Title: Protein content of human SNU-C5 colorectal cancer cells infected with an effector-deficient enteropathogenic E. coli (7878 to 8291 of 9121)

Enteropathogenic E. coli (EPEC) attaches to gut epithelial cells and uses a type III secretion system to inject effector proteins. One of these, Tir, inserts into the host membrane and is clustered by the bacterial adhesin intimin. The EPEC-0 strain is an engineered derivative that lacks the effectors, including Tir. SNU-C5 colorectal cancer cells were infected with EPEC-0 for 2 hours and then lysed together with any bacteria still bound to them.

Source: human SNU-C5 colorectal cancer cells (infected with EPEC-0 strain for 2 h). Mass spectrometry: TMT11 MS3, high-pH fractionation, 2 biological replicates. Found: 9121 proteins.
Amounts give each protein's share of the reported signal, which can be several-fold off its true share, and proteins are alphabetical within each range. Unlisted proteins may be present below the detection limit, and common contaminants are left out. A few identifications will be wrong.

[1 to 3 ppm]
aas from Escherichia coli
ABCD4 from Homo sapiens
acnA from Escherichia coli
ACTR1B from Homo sapiens
ADCY6 from Homo sapiens
ADCY7 from Homo sapiens
add from Escherichia coli
ADIPOR2 from Homo sapiens
AFF1 from Homo sapiens
AKIRIN2 from Homo sapiens
alaC from Escherichia coli
ALKBH7 from Homo sapiens
AMD1 from Homo sapiens
amn from Escherichia coli
ANK1 from Homo sapiens
ANTKMT from Homo sapiens
aphA from Escherichia coli
AREL1 from Homo sapiens
ARHGAP42 from Homo sapiens
ARHGAP44 from Homo sapiens
ARID2 from Homo sapiens
ARL14EP from Homo sapiens
ARV1 from Homo sapiens
ASTE1 from Homo sapiens
ATAD2B from Homo sapiens
ATG4A from Homo sapiens
ATP5F1E from Homo sapiens
atpB from Escherichia coli
B4GALT5 from Homo sapiens
BCL9 from Homo sapiens
betA from Escherichia coli
BLTP2 from Homo sapiens
BMP1 from Homo sapiens
BMPR1A from Homo sapiens
BOK from Homo sapiens
BORCS6 from Homo sapiens
BRMS1 from Homo sapiens
C15orf39 from Homo sapiens
C1orf50 from Homo sapiens
C2CD2 from Homo sapiens
CA5B from Homo sapiens
CAMKK1 from Homo sapiens
CARD10 from Homo sapiens
cbpA from Escherichia coli
CBX6 from Homo sapiens
CCDC71 from Homo sapiens
CCDC77 from Homo sapiens
CCNC from Homo sapiens
CDAN1 from Homo sapiens
cdd from Escherichia coli
CDK3 from Homo sapiens
CDKN1A from Homo sapiens
CEBPA from Homo sapiens
CENPX from Homo sapiens
CEP128 from Homo sapiens
CEP41 from Homo sapiens
CEP57 from Homo sapiens
CEP95 from Homo sapiens
CHML from Homo sapiens
CHST12 from Homo sapiens
CLCN5 from Homo sapiens
CLK4 from Homo sapiens
CLN3 from Homo sapiens
CLSTN3 from Homo sapiens
COA5 from Homo sapiens
COX11 from Homo sapiens
CRACD from Homo sapiens
CRACR2A from Homo sapiens
creA from Escherichia coli
CRTC1 from Homo sapiens
CSPP1 from Homo sapiens
cysJ from Escherichia coli
cysQ from Escherichia coli
DCLRE1B from Homo sapiens
def from Escherichia coli
DENND1A from Homo sapiens
DENND6A from Homo sapiens
DEPDC7 from Homo sapiens
DFFB from Homo sapiens
dhaK from Escherichia coli
DHRS13 from Homo sapiens
diaA from Escherichia coli
dnaT from Escherichia coli
dppF from Escherichia coli
dsbG from Escherichia coli
E2F6 from Homo sapiens
E2F7 from Homo sapiens
ecpA from Escherichia coli
EDEM2 from Homo sapiens
EIF4E3 from Homo sapiens
EMP3 from Homo sapiens
emrA from Escherichia coli
ENO3 from Homo sapiens
ENTPD7 from Homo sapiens
EPHA4 from Homo sapiens
ERN1 from Homo sapiens
erpA from Escherichia coli
ETAA1 from Homo sapiens
ETV3 from Homo sapiens
EURL from Homo sapiens
FADS3 from Homo sapiens
FAM135A from Homo sapiens
FAM171A1 from Homo sapiens
FAM171A2 from Homo sapiens
FAM221A from Homo sapiens
FBRS from Homo sapiens
FBXL15 from Homo sapiens
FBXO44 from Homo sapiens
FBXW5 from Homo sapiens
fdx from Escherichia coli
feoA from Escherichia coli
fetA from Escherichia coli
FMN1 from Homo sapiens
folP from Escherichia coli
frdC from Escherichia coli
FUT11 from Homo sapiens
FZD1 from Homo sapiens
GEM from Homo sapiens
GEMIN7 from Homo sapiens
gfcB from Escherichia coli
GGCX from Homo sapiens
ghrA from Escherichia coli
glnG from Escherichia coli
gltD from Escherichia coli
GMPR from Homo sapiens
GORAB from Homo sapiens
gph from Escherichia coli
gpt from Escherichia coli
GRHL1 from Homo sapiens
GTPBP2 from Homo sapiens
gutQ from Escherichia coli
HECTD4 from Homo sapiens
hemC from Escherichia coli
HEMK2 from Homo sapiens
hisA from Escherichia coli
hisH from Escherichia coli
HLA-B from Homo sapiens
HLA-F from Homo sapiens
HOXA5 from Homo sapiens
HRH1 from Homo sapiens
HS6ST2 from Homo sapiens
hsdR from Escherichia coli
HSP90AA2P from Homo sapiens
HSP90AB4P from Homo sapiens
hxpB from Escherichia coli
ibaG from Escherichia coli
IFT88 from Homo sapiens
IGFBP4 from Homo sapiens
IGSF8 from Homo sapiens
IL27RA from Homo sapiens
INO80D from Homo sapiens
INPP5J from Homo sapiens
IPPK from Homo sapiens
IQCB1 from Homo sapiens
ispA from Escherichia coli
ispB from Escherichia coli
ITPRIPL2 from Homo sapiens
JMJD4 from Homo sapiens
KATNBL1 from Homo sapiens
KCNK1 from Homo sapiens
KCTD21 from Homo sapiens
kdsB from Escherichia coli
kdsC from Escherichia coli
KIF1A from Homo sapiens
KIF4B from Homo sapiens
KLHDC10 from Homo sapiens
KLHDC3 from Homo sapiens
KLHL8 from Homo sapiens
KMT2B from Homo sapiens
lamB from Escherichia coli
LAMB2 from Homo sapiens
LAMP3 from Homo sapiens
LATS2 from Homo sapiens
LDB1 from Homo sapiens
leuA from Escherichia coli
lolD from Escherichia coli
lpoB from Escherichia coli
LRP10 from Homo sapiens
lysP from Escherichia coli
LZTS2 from Homo sapiens
MAN2C1 from Homo sapiens
MAP1A from Homo sapiens
MAP1B from Homo sapiens
MAST2 from Homo sapiens
MAST3 from Homo sapiens
MBTD1 from Homo sapiens
mdaB from Escherichia coli
ME3 from Homo sapiens
MFSD1 from Homo sapiens
MFSD14B from Homo sapiens
minC from Escherichia coli
MKNK1 from Homo sapiens
mlaA from Escherichia coli
mlaB from Escherichia coli
MNT from Homo sapiens
mog from Escherichia coli
MROH1 from Homo sapiens
MTFR2 from Homo sapiens
MTNAP1 from Homo sapiens
mukF from Escherichia coli
murG from Escherichia coli
MYH1 from Homo sapiens
MYH13 from Homo sapiens
MYO9A from Homo sapiens
nadC from Escherichia coli
nagZ from Escherichia coli
NAP1L5 from Homo sapiens
NARF from Homo sapiens
NAV3 from Homo sapiens
NCR3LG1 from Homo sapiens
NEIL3 from Homo sapiens
NEK6 from Homo sapiens
nemA from Escherichia coli
nfo from Escherichia coli
nrdR from Escherichia coli
NRGN from Homo sapiens
NSMAF from Homo sapiens
NUBPL from Homo sapiens
NUDT18 from Homo sapiens
NUDT4B from Homo sapiens
oppF from Escherichia coli
osmC from Escherichia coli
PARS2 from Homo sapiens
PCGF2 from Homo sapiens
pcnB from Escherichia coli
PDE8A from Homo sapiens
PEX10 from Homo sapiens
PEX16 from Homo sapiens
PEX7 from Homo sapiens
pfkB from Escherichia coli
PGS1 from Homo sapiens
PHF1 from Homo sapiens
PIAS3 from Homo sapiens
PIK3R3 from Homo sapiens
pldA from Escherichia coli
PLPP6 from Homo sapiens
PLXNB1 from Homo sapiens
PNPLA4 from Homo sapiens
POLL from Homo sapiens
PON3 from Homo sapiens
ppiC from Escherichia coli
PPM1L from Homo sapiens
PPP2R3C from Homo sapiens
ppx from Escherichia coli
pqqL from Escherichia coli
PRELID3B from Homo sapiens
prfA from Escherichia coli
PRIMPOL from Homo sapiens
PRR11 from Homo sapiens
PRR3 from Homo sapiens
PRSS2 from Homo sapiens
PRSS22 from Homo sapiens
PSEN1 from Homo sapiens
PSEN2 from Homo sapiens
PTOV1 from Homo sapiens
ptrA from Escherichia coli
ptsN from Escherichia coli
queA from Escherichia coli
RAB17 from Homo sapiens
RAB38 from Homo sapiens
RAB6C from Homo sapiens
RAB6D from Homo sapiens
RAD51C from Homo sapiens
RAPGEF2 from Homo sapiens
rarA from Escherichia coli
RASA2 from Homo sapiens
RASSF7 from Homo sapiens
RBM18 from Homo sapiens
RBM24 from Homo sapiens
RBM4B from Homo sapiens
RCCD1 from Homo sapiens
recR from Escherichia coli
relA from Escherichia coli
RFWD3 from Homo sapiens
ribH from Escherichia coli
RILPL1 from Homo sapiens
RIPK4 from Homo sapiens
rlmH from Escherichia coli
RNF130 from Homo sapiens
RNF166 from Homo sapiens
RNF5 from Homo sapiens
RNF7 from Homo sapiens
rng from Escherichia coli
RPS6KB2 from Homo sapiens
RPUSD1 from Homo sapiens
rseB from Escherichia coli
rsmC from Escherichia coli
RUNX3 from Homo sapiens
RUSC1 from Homo sapiens
SASH1 from Homo sapiens
SBF2 from Homo sapiens
SBNO2 from Homo sapiens
SC5D from Homo sapiens
SCAP from Homo sapiens
sdaA from Escherichia coli
sdaB from Escherichia coli
SENP5 from Homo sapiens
SEPHS2 from Homo sapiens
serB from Escherichia coli
SHFL from Homo sapiens
SHPRH from Homo sapiens
SIAE from Homo sapiens
SIK3 from Homo sapiens
SIVA1 from Homo sapiens
SLC25A35 from Homo sapiens
SLC25A51 from Homo sapiens
SLC25A52 from Homo sapiens
SLC2A8 from Homo sapiens
SLC38A9 from Homo sapiens
SLC39A1 from Homo sapiens
SLC43A1 from Homo sapiens
SLFN13 from Homo sapiens
SLX4 from Homo sapiens
SMAD1 from Homo sapiens
SMARCD3 from Homo sapiens
SMIM26 from Homo sapiens
SMUG1 from Homo sapiens
SOX5 from Homo sapiens
SPTB from Homo sapiens
sra from Escherichia coli
SREBF2 from Homo sapiens
SSBP3 from Homo sapiens
STN1 from Homo sapiens
sul2 from Escherichia coli
SVBP from Homo sapiens
TBC1D17 from Homo sapiens
TCAF2 from Homo sapiens
TCF4 from Homo sapiens
tesB from Escherichia coli
TET2 from Homo sapiens
thiI from Escherichia coli
thrB from Escherichia coli
TLCD3A from Homo sapiens
TLL2 from Homo sapiens
TM2D3 from Homo sapiens
TM7SF3 from Homo sapiens
TMEM129 from Homo sapiens
TMEM168 from Homo sapiens
TMEM184A from Homo sapiens
TMEM68 from Homo sapiens
TMUB2 from Homo sapiens
TNKS2 from Homo sapiens
tolQ from Escherichia coli
TOMM40L from Homo sapiens
TPPP from Homo sapiens
TPRG1L from Homo sapiens
TRAF5 from Homo sapiens
TRAIP from Homo sapiens
trmD from Escherichia coli
TRMT10A from Homo sapiens
TROAP from Homo sapiens
trpC from Escherichia coli
TSPAN13 from Homo sapiens
TSPAN3 from Homo sapiens
TTC8 from Homo sapiens
TTN from Homo sapiens
TUBG2 from Homo sapiens
TULP3 from Homo sapiens
UBE3B from Homo sapiens
ubiD from Escherichia coli
ulaG from Escherichia coli
UNC13B from Homo sapiens
ung from Escherichia coli
UQCC4 from Homo sapiens
usg from Escherichia coli
USP46 from Homo sapiens
USP54 from Homo sapiens
VPS13B from Homo sapiens
VPS54 from Homo sapiens
waaY from Escherichia coli
WDR24 from Homo sapiens
WDR25 from Homo sapiens
wecB from Escherichia coli
wzzB from Escherichia coli
wzzE from Escherichia coli
yafJ from Escherichia coli
yajL from Escherichia coli
ybfF from Escherichia coli
ybiX from Escherichia coli
ybjP from Escherichia coli
ycdX from Escherichia coli
ycdY from Escherichia coli
yceD from Escherichia coli
ycgM from Escherichia coli
ydiJ from Escherichia coli
yhdW from Escherichia coli
yheO from Escherichia coli
yhhM from Escherichia coli
yibT from Escherichia coli
yidA from Escherichia coli
yiiM from Escherichia coli
zapA from Escherichia coli
ZBTB39 from Homo sapiens
ZBTB48 from Homo sapiens
ZCCHC14 from Homo sapiens
ZDBF2 from Homo sapiens
ZDHHC4 from Homo sapiens
ZFP36 from Homo sapiens
ZMAT5 from Homo sapiens
ZNF195 from Homo sapiens
ZNF3 from Homo sapiens
ZNF397 from Homo sapiens
ZNF414 from Homo sapiens
ZNF484 from Homo sapiens
ZNF561 from Homo sapiens
ZNF587 from Homo sapiens
ZNF597 from Homo sapiens
ZNF670 from Homo sapiens
ZNF689 from Homo sapiens
ZNF808 from Homo sapiens
ZNF865 from Homo sapiens
ZSCAN21 from Homo sapiens
ZSCAN29 from Homo sapiens
ZXDC from Homo sapiens